Proteins in bile extracellular vesicles from people with primary sclerosing cholangitis, with or without cholangiocarcinoma [1-221 of 1769]

Extracellular vesicles were isolated from bile collected from patients with primary sclerosing cholangitis (PSC), a chronic inflammatory scarring disease of the bile ducts. Some of these patients had cholangiocarcinoma, a bile duct cancer that is a major complication of PSC, or went on to develop it later. Vesicle proteins were identified and quantified by label-free mass spectrometry, and all patient groups are combined here to describe what bile vesicles carry overall.

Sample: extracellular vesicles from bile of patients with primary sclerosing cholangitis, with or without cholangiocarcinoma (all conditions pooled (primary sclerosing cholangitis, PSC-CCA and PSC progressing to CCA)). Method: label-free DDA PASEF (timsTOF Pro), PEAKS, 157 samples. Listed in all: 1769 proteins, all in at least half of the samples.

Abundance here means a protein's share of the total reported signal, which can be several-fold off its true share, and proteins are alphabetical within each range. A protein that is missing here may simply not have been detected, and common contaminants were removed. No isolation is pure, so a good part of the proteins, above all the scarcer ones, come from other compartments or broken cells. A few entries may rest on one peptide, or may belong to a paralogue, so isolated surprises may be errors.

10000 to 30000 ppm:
IGHG2 Immunoglobulin heavy constant gamma 2 — annotated in: secreted and cell membrane
IGHM Immunoglobulin heavy constant mu — annotated in: secreted and cell membrane

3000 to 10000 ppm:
A2M Alpha-2-macroglobulin — annotated in: secreted
ALB Albumin — annotated in: secreted
ANPEP Aminopeptidase N — annotated in: cell membrane
APOB Apolipoprotein B-100 — annotated in: cytoplasm and secreted
C3 Complement C3 — annotated in: secreted and cell surface
DYNC1H1 Cytoplasmic dynein 1 heavy chain 1 — annotated in: cytoplasm and cytoskeleton
EPS8 Epidermal growth factor receptor kinase substrate 8 — annotated in: cytoplasm and cell cortex
FCGBP IgGFc-binding protein — annotated in: secreted
HBB Hemoglobin subunit beta
IGHA1 Immunoglobulin heavy constant alpha 1 — annotated in: secreted and cell membrane
IGKC Immunoglobulin kappa constant — annotated in: secreted and cell membrane
MUC5B Mucin-5B — annotated in: secreted
MVP Major vault protein — annotated in: cytoplasm and nucleus
MYH9 Myosin-9 — annotated in: cytoplasm and cytoskeleton
SERPINA3 Alpha-1-antichymotrypsin — annotated in: secreted

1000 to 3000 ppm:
ABCB11 Bile salt export pump — annotated in: apical cell membrane and recycling endosome membrane
ANK1 Ankyrin-1 — annotated in: cytoplasm and cytoskeleton
ANXA2 Annexin A2 — annotated in: secreted and extracellular space
ANXA4 Annexin A4 — annotated in: zymogen granule membrane
C5 Complement C5 — annotated in: secreted and target cell membrane
CCT8 T-complex protein 1 subunit theta — annotated in: cytoplasm and cytoskeleton
CFH Complement factor H — annotated in: secreted
CLTC Clathrin heavy chain 1 — annotated in: cytoplasmic vesicle membrane and membrane
DPP4 Dipeptidyl peptidase 4 — annotated in: secreted and cell membrane
DSP Desmoplakin — annotated in: cell junction and desmosome
FGB Fibrinogen beta chain — annotated in: secreted
FGG Fibrinogen gamma chain — annotated in: secreted
FLNA Filamin-A — annotated in: cytoplasm and cell cortex
FN1 Fibronectin — annotated in: secreted and extracellular space
H4C1 Histone H4 — annotated in: nucleus and chromosome
HBA1 Hemoglobin subunit alpha
HP1BP3 Heterochromatin protein 1-binding protein 3 — annotated in: nucleus and chromosome
IQGAP2 Ras GTPase-activating-like protein IQGAP2
ITGAM Integrin alpha-M — annotated in: cell membrane and membrane raft
ITGB2 Integrin beta-2 — annotated in: cell membrane and membrane raft
JCHAIN Immunoglobulin J chain — annotated in: secreted
KRT8 Keratin, type II cytoskeletal 8 — annotated in: cytoplasm and nucleus
LGALS3BP Galectin-3-binding protein — annotated in: secreted and extracellular space
LTF Lactotransferrin — annotated in: secreted and cytoplasmic granule
MME Neprilysin — annotated in: cell membrane
MPO Myeloperoxidase — annotated in: lysosome
MUC5AC Mucin-5AC — annotated in: secreted
MUC6 Mucin-6 — annotated in: secreted
PIGR Polymeric immunoglobulin receptor — annotated in: cell membrane and secreted
PLEC Plectin — annotated in: cytoplasm and cytoskeleton
PRKDC DNA-dependent protein kinase catalytic subunit — annotated in: nucleus and nucleolus
SERPINA1 Alpha-1-antitrypsin — annotated in: secreted and endoplasmic reticulum
SPTA1 Spectrin alpha chain, erythrocytic 1 — annotated in: cytoplasm and cytoskeleton
SPTB Spectrin beta chain, erythrocytic — annotated in: cytoplasm and cytoskeleton
SPTBN1 Spectrin beta chain, non-erythrocytic 1 — annotated in: cytoplasm and cytoskeleton
TPP2 Tripeptidyl-peptidase 2 — annotated in: cytoplasm and nucleus
VWF von Willebrand factor — annotated in: secreted and extracellular space

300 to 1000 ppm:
ABCB1 ATP-dependent translocase ABCB1 — annotated in: cell membrane and apical cell membrane
ABCB4 Phosphatidylcholine translocator ABCB4 — annotated in: cell membrane and apical cell membrane
ABCC2 ATP-binding cassette sub-family C member 2 — annotated in: apical cell membrane
ABCC3 ATP-binding cassette sub-family C member 3 — annotated in: basolateral cell membrane and basal cell membrane
ACADVL Very long-chain specific acyl-CoA dehydrogenase, mitochondrial — annotated in: mitochondrion
ACLY ATP-citrate synthase — annotated in: cytoplasm and cytosol
ACTR3 Actin-related protein 3 — annotated in: cytoplasm and cytoskeleton
ALDH2 Aldehyde dehydrogenase, mitochondrial — annotated in: mitochondrion
ALDH3A2 Aldehyde dehydrogenase family 3 member A2 — annotated in: microsome membrane and endoplasmic reticulum
ALPL Alkaline phosphatase, tissue-nonspecific isozyme — annotated in: cell membrane and extracellular vesicle membrane
ANXA3 Annexin A3
AP2A1 AP-2 complex subunit alpha-1 — annotated in: cell membrane and membrane
APOA1 Apolipoprotein A-I — annotated in: secreted
APOA4 Apolipoprotein A-IV — annotated in: secreted
APOD Apolipoprotein D — annotated in: secreted
APOE Apolipoprotein E — annotated in: secreted and extracellular space
ARG1 Arginase-1 — annotated in: cytoplasm and cytoplasmic granule
ARPC2 Actin-related protein 2/3 complex subunit 2 — annotated in: cytoplasm and cytoskeleton
ASS1 Argininosuccinate synthase — annotated in: cytoplasm and cytosol
ATP13A1 Endoplasmic reticulum transmembrane helix translocase — annotated in: endoplasmic reticulum
ATP1A1 Sodium/potassium-transporting ATPase subunit alpha-1 — annotated in: cell membrane and basolateral cell membrane
ATP1B1 Sodium/potassium-transporting ATPase subunit beta-1 — annotated in: cell membrane and apical cell membrane
ATP2A2 Sarcoplasmic/endoplasmic reticulum calcium ATPase 2 — annotated in: endoplasmic reticulum and sarcoplasmic reticulum membrane
ATP5F1A ATP synthase F(1) complex subunit alpha, mitochondrial — annotated in: mitochondrion and cell membrane
ATP5F1B ATP synthase F(1) complex subunit beta, mitochondrial — annotated in: mitochondrion
BAIAP2 BAR/IMD domain-containing adapter protein 2 — annotated in: cytoplasm and membrane
C2 Complement C2 — annotated in: secreted and cell surface
C4BPA C4b-binding protein alpha chain — annotated in: secreted
C7 Complement component C7 — annotated in: secreted and target cell membrane
C9 Complement component C9 — annotated in: secreted and target cell membrane
CAND1 Cullin-associated NEDD8-dissociated protein 1 — annotated in: cytoplasm and nucleus
CANX Calnexin — annotated in: endoplasmic reticulum and mitochondrion
CAPN1 Calpain-1 catalytic subunit — annotated in: cytoplasm and cell membrane
CAPN5 Calpain-5
CCT2 T-complex protein 1 subunit beta — annotated in: cytoplasm
CCT3 T-complex protein 1 subunit gamma — annotated in: cytoplasm
CCT4 T-complex protein 1 subunit delta — annotated in: cytoplasm and melanosome
CCT5 T-complex protein 1 subunit epsilon — annotated in: cytoplasm and cytoskeleton
CD5L CD5 antigen-like — annotated in: secreted and cytoplasm
CEL Bile salt-activated lipase — annotated in: secreted
CES1 Liver carboxylesterase 1 — annotated in: endoplasmic reticulum and cytoplasm
CKAP4 Cytoskeleton-associated protein 4 — annotated in: endoplasmic reticulum and cell membrane
CLCA1 Calcium-activated chloride channel regulator 1 — annotated in: secreted and extracellular space
CLU Clusterin — annotated in: secreted and cytoplasm
COPA Coatomer subunit alpha — annotated in: cytoplasm and Golgi
COPB2 Coatomer subunit beta' — annotated in: cytoplasm and cytosol
CP Ceruloplasmin — annotated in: secreted
CSE1L Exportin-2 — annotated in: cytoplasm and nucleus
CTNNA1 Catenin alpha-1 — annotated in: cytoplasm and cytoskeleton
CTSG Cathepsin G — annotated in: cell membrane and cytoplasmic granule
DERA Deoxyribose-phosphate aldolase — annotated in: cytoplasm and cytoplasmic granule
DHX9 ATP-dependent RNA helicase A — annotated in: nucleus and nucleoplasm
DMBT1 Scavenger receptor cysteine-rich domain-containing protein DMBT1 — annotated in: secreted
DNPEP Aspartyl aminopeptidase — annotated in: cytoplasm
DUOX2 Dual oxidase 2 — annotated in: apical cell membrane and cell junction
DYSF Dysferlin — annotated in: cell membrane and sarcolemma
EEF2 Elongation factor 2 — annotated in: cytoplasm and nucleus
EHD4 EH domain-containing protein 4 — annotated in: early endosome membrane and recycling endosome membrane
ELAPOR1 Endosome/lysosome-associated apoptosis and autophagy regulator 1 — annotated in: cell membrane and late endosome membrane
EMC1 ER membrane protein complex subunit 1 — annotated in: endoplasmic reticulum
ENO1 Alpha-enolase — annotated in: cytoplasm and cell membrane
ENPEP Glutamyl aminopeptidase — annotated in: cell membrane
EPB41 Protein 4.1 — annotated in: cytoplasm and cytoskeleton
EPB42 Protein 4.2 — annotated in: cell membrane and cytoplasm
EPRS1 Bifunctional glutamate/proline--tRNA ligase — annotated in: cytoplasm and cytosol
EZR Ezrin — annotated in: apical cell membrane and cell projection
F5 Coagulation factor V — annotated in: secreted
FASN Fatty acid synthase — annotated in: cytoplasm and melanosome
FGA Fibrinogen alpha chain — annotated in: secreted
FLNB Filamin-B — annotated in: cytoplasm and cell cortex
FLOT1 Flotillin-1 — annotated in: cell membrane and endosome
GCN1 Stalled ribosome sensor GCN1 — annotated in: cytoplasm
GFPT1 Glutamine--fructose-6-phosphate aminotransferase [isomerizing] 1
GGT1 Glutathione hydrolase 1 proenzyme — annotated in: cell membrane
GOLM1 Golgi membrane protein 1 — annotated in: Golgi
GP2 Pancreatic secretory granule membrane major glycoprotein GP2 — annotated in: zymogen granule membrane and secreted
GPD2 Glycerol-3-phosphate dehydrogenase, mitochondrial — annotated in: mitochondrion
GPRC5C G-protein coupled receptor family C group 5 member C — annotated in: cell membrane and cytoplasmic vesicle membrane
H2BC9 Histone H2B type 1-H — annotated in: nucleus and chromosome
H3-4 Histone H3.1t — annotated in: nucleus and chromosome
HADHA Trifunctional enzyme subunit alpha, mitochondrial — annotated in: mitochondrion
HADHB Trifunctional enzyme subunit beta, mitochondrial — annotated in: mitochondrion and endoplasmic reticulum
HKDC1 Hexokinase HKDC1 — annotated in: cytoplasm and mitochondrion
HNRNPM Heterogeneous nuclear ribonucleoprotein M — annotated in: nucleus and nucleolus
HP Haptoglobin — annotated in: secreted
HSP90AA1 Heat shock protein HSP 90-alpha — annotated in: nucleus and cytoplasm
HSP90AB1 Heat shock protein HSP 90-beta — annotated in: cytoplasm and melanosome
HSP90B1 Endoplasmin — annotated in: endoplasmic reticulum and sarcoplasmic reticulum lumen
HSPA1A Heat shock 70 kDa protein 1A — annotated in: cytoplasm and nucleus
HSPA5 Endoplasmic reticulum chaperone BiP — annotated in: endoplasmic reticulum and melanosome
HSPA8 Heat shock cognate 71 kDa protein — annotated in: cytoplasm and melanosome
HYOU1 Hypoxia up-regulated protein 1 — annotated in: endoplasmic reticulum
IARS1 Isoleucine--tRNA ligase, cytoplasmic — annotated in: cytoplasm and cytosol
IQGAP1 Ras GTPase-activating-like protein IQGAP1 — annotated in: cell membrane and nucleus
ITGA1 Integrin alpha-1 — annotated in: membrane
ITGA3 Integrin alpha-3 — annotated in: cell membrane and cell projection
ITGB1 Integrin beta-1 — annotated in: cell membrane and cell projection
KRT18 Keratin, type I cytoskeletal 18 — annotated in: nucleus and cytoplasm
KRT19 Keratin, type I cytoskeletal 19
KRT7 Keratin, type II cytoskeletal 7 — annotated in: cytoplasm
LCP1 Plastin-2 — annotated in: cytoplasm and cytoskeleton
LMAN1 Protein ERGIC-53 — annotated in: endoplasmic reticulum and Golgi
LMAN2 Vesicular integral-membrane protein VIP36 — annotated in: endoplasmic reticulum and Golgi
LMNA Prelamin-A/C — annotated in: nucleus and nucleoplasm
MMP9 Matrix metalloproteinase-9 — annotated in: secreted and extracellular space
MTARC2 Mitochondrial amidoxime reducing component 2 — annotated in: mitochondrion and peroxisome
MTHFD1 C-1-tetrahydrofolate synthase, cytoplasmic — annotated in: cytoplasm
MYO18A Unconventional myosin-XVIIIa — annotated in: Golgi and cytoplasm
MYO1A Unconventional myosin-Ia
MYO1B Unconventional myosin-Ib
MYO1C Unconventional myosin-Ic — annotated in: cytoplasm and nucleus
MYO1D Unconventional myosin-Id — annotated in: cytoplasm and perikaryon
MYOF Myoferlin — annotated in: cell membrane and nucleus
NSF Vesicle-fusing ATPase — annotated in: cytoplasm
NT5E 5'-nucleotidase — annotated in: cell membrane
OLFM4 Olfactomedin-4 — annotated in: secreted and extracellular space
PARP4 Protein mono-ADP-ribosyltransferase PARP4 — annotated in: cytoplasm and nucleus
PCCB Propionyl-CoA carboxylase beta chain, mitochondrial — annotated in: mitochondrion
PDCD6IP Programmed cell death 6-interacting protein — annotated in: cytoplasm and cytosol
PDIA4 Protein disulfide-isomerase A4 — annotated in: endoplasmic reticulum and melanosome
PGD 6-phosphogluconate dehydrogenase, decarboxylating — annotated in: cytoplasm
PGK1 Phosphoglycerate kinase 1 — annotated in: cytoplasm and cytosol
PHB1 Prohibitin 1 — annotated in: mitochondrion and nucleus
PHB2 Prohibitin-2 — annotated in: mitochondrion and cytoplasm
PKM Pyruvate kinase PKM — annotated in: cytoplasm and nucleus
PLG Plasminogen — annotated in: secreted
PNLIP Pancreatic triacylglycerol lipase — annotated in: secreted
POR NADPH--cytochrome P450 reductase — annotated in: endoplasmic reticulum
PROM1 Prominin-1 — annotated in: apical cell membrane and cell projection
PSMD12 26S proteasome non-ATPase regulatory subunit 12
PSMD3 26S proteasome non-ATPase regulatory subunit 3
PTPRC Receptor-type tyrosine-protein phosphatase C — annotated in: cell membrane and membrane raft
PTPRJ Receptor-type tyrosine-protein phosphatase eta — annotated in: cell membrane and cell projection
PYGL Glycogen phosphorylase, liver form — annotated in: cytoplasm and cytosol
RAC2 Ras-related C3 botulinum toxin substrate 2 — annotated in: cytoplasm
RARS1 Arginine--tRNA ligase, cytoplasmic — annotated in: cytoplasm and cytosol
RNF213 E3 ubiquitin-protein ligase RNF213 — annotated in: cytoplasm and cytosol
RPL18 Large ribosomal subunit protein eL18 — annotated in: cytoplasm and cytosol
RPL6 Large ribosomal subunit protein eL6 — annotated in: cytoplasm and cytosol
RPL8 Large ribosomal subunit protein uL2 — annotated in: cytoplasm
RPN1 Dolichyl-diphosphooligosaccharide--protein glycosyltransferase subunit 1 — annotated in: endoplasmic reticulum and melanosome
RPS8 Small ribosomal subunit protein eS8 — annotated in: cytoplasm and membrane
S100A8 Protein S100-A8 — annotated in: secreted and cytoplasm
SEC61A1 Protein transport protein Sec61 subunit alpha isoform 1 — annotated in: endoplasmic reticulum
SERPINA4 Kallistatin — annotated in: secreted
SERPIND1 Heparin cofactor 2
SERPINF1 Pigment epithelium-derived factor — annotated in: secreted and melanosome
SERPING1 Plasma protease C1 inhibitor — annotated in: secreted
SI Sucrase-isomaltase, intestinal — annotated in: apical cell membrane
SLC4A1 Band 3 anion transport protein — annotated in: cell membrane and basolateral cell membrane
SND1 Staphylococcal nuclease domain-containing protein 1 — annotated in: cytoplasm and nucleus
SPTAN1 Spectrin alpha chain, non-erythrocytic 1 — annotated in: cytoplasm and cytoskeleton
STOM Stomatin — annotated in: cell membrane and cytoplasm
TCP1 T-complex protein 1 subunit alpha — annotated in: cytoplasm and cytosol
TF Serotransferrin — annotated in: secreted
TFRC Transferrin receptor protein 1 — annotated in: cell membrane and melanosome
TGM2 Protein-glutamine gamma-glutamyltransferase 2 — annotated in: cytoplasm and cytosol
THBS1 Thrombospondin-1 — annotated in: secreted and cell surface
TMT1A Thiol S-methyltransferase TMT1A — annotated in: lipid droplet and endoplasmic reticulum
UBR4 E3 ubiquitin-protein ligase UBR4 — annotated in: cytoplasm and cytoskeleton
UGP2 UTP--glucose-1-phosphate uridylyltransferase — annotated in: cytoplasm
VCP Transitional endoplasmic reticulum ATPase — annotated in: cytoplasm and cytosol
VDAC1 Non-selective voltage-gated ion channel VDAC1 — annotated in: mitochondrion and cell membrane
VIM Vimentin — annotated in: cytoplasm and cytoskeleton
VNN1 Pantetheinase — annotated in: cell membrane
VTN Vitronectin — annotated in: secreted and extracellular space
XPNPEP2 Xaa-Pro aminopeptidase 2 — annotated in: cell membrane

Secretory immunoglobulins (IgM, IgA, the J chain and the polymeric immunoglobulin receptor) and mucins MUC5B, MUC5AC and MUC6 are prominent, as expected for secretions of the biliary epithelium. Brush-border and canalicular membrane proteins such as aminopeptidase N, dipeptidyl peptidase 4, neprilysin and the bile salt export pump point to vesicles shed from cholangiocytes and hepatocytes. Hemoglobin, erythrocyte spectrins, ankyrin-1 and myeloperoxidase indicate that blood and neutrophil material, common in inflamed PSC bile, also contributes. The 157 samples come from 74 patients, so some are repeat samples from the same individuals rather than independent replicates.